A0A287AMU3 (Myosin-10) in Sus scrofa

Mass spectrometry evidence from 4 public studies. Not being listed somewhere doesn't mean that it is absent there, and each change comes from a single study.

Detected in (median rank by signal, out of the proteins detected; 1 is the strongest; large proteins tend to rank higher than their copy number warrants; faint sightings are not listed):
lung — rank 190 of 6100 (1 study)
caudate nucleus — rank 1300 of 5100 (1 study)
cerebral cortex — rank 1700 of 4600 (1 study)
heart — rank 1300 of 2400 (1 study)
heart left ventricle — rank 2200 of 3500 (1 study)